== GLYMA_19G182000 (Diaminopimelate decarboxylase) in Glycine max ==

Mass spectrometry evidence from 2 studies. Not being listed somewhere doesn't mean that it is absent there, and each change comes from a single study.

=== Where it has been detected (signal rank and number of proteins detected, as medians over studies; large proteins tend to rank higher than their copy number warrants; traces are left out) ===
- miso (microbial community with Glycine max)  #490 of 1200 (1 study)
- tofu  #860 of 1300 (1 study)
- leaf  #3100 of 7200 (1 study)